Title: Peptidase A1 domain-containing protein (asp-13) in Caenorhabditis elegans

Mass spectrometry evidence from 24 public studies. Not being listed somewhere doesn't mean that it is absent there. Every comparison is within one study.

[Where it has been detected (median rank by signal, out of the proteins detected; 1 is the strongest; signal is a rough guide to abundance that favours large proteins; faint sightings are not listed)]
- intestine — #450 of 2100 (1 study)
- whole animal — #690 of 4300 (5 studies, 260 to 970)
- whole organism — #730 of 4100 (6 studies, 520 to 1200)
- larva — #720 of 3300 (1 study)
- young adult — #920 of 4900 (3 studies, 590 to 1900)
- whole body — #1000 of 5100 (5 studies, 630 to 1200)
- adult worm — #670 of 2100 (1 study)
- gonad — #1500 of 2700 (1 study)

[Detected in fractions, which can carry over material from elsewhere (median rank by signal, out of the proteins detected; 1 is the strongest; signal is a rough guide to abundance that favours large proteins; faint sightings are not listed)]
- whole-animal lysate, soluble fraction — #710 of 4000 (1 study)

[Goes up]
- single whole adult Caenorhabditis elegans worms; adult day 5 vs adult day 1: 1.8x (n=11)
- whole adult C. elegans worms; day 5 vs day 1 of adulthood, wild type: 1.6x (n=4)
- whole adult C. elegans worms; daf-2(e1370) vs wild type, both at day 15 of adulthood: 2.3x (n=4)
- whole adult Caenorhabditis elegans worms fed E. coli HT115; tif-1A RNAi vs control RNAi at adult day 12: 2.2x (n=5)

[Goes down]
- single whole adult Caenorhabditis elegans worms; adult day 10 vs adult day 1: 5.1x (n=10)
- single whole adult Caenorhabditis elegans worms; adult day 10 vs adult day 5: 9.4x (n=10)
- whole L1 larvae of Caenorhabditis elegans (wild type N2); UV-B (60 mJ/cm2, 6 h) vs mock treatment: 3.1x (n=5)
- whole L1 larvae of Caenorhabditis elegans lin-52(n771) mutants; UV-B (60 mJ/cm2, 6 h) vs mock treatment: 3.1x (n=5)
- whole Caenorhabditis elegans worms; ufd-3 mutant vs wild type: 1.9x (n=3)
- whole adult C. elegans worms; day 15 vs day 1 of adulthood, wild type: 2.5x (n=4)
- whole adult Caenorhabditis elegans worms fed E. coli HT115; ncl-1 RNAi vs control RNAi at adult day 2: 2.1x (n=5)
- whole adult Caenorhabditis elegans worms fed E. coli HT115; adult day 12 vs adult day 2, both control RNAi: 7.7x (n=5)
- whole 4-day-old adult Caenorhabditis elegans EG1285 unc-47p::GFP GABAergic reporter worms; 200 µg/mL silica nanoparticles vs water mock control: 5x (n=6)
- 1-day-old adult Caenorhabditis elegans sek-1 mutant worms; cisplatin (300 ug/ml, 6 h) vs untreated, in sek-1 mutants: 1.7x (n=4)

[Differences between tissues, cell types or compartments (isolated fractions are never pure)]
- Caenorhabditis elegans; gonad vs intestine, single-worm tissue: 52x lower (n=6)
- Caenorhabditis elegans; gonad vs intestine, tissue pooled from five worms: 190x lower (n=4)
- Caenorhabditis elegans; gonad vs intestine: 32x lower (n=3)